**tardbpb TAR DNA-binding protein 43, Danio rerio**

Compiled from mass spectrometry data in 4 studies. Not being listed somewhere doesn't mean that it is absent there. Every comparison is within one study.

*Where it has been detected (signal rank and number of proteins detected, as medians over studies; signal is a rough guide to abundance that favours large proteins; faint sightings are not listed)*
larva  rank 600 of 6000 (1 study)
PAC2 cells  rank 910 of 6400 (1 study)
embryo  rank 1200 of 2700 (2 studies, 620 to 1700)